# NCU06530 (Palmitoyl-protein thioesterase 1) in Neurospora crassa

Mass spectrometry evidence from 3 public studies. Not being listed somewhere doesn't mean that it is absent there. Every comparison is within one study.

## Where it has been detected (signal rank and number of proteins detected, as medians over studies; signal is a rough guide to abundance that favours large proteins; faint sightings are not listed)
  mycelium; #1400 of 3600 (1 study)
  cultured cells; #1700 of 3200 (2 studies, 1400 to 2000)
  conidia; #2200 of 3600 (1 study)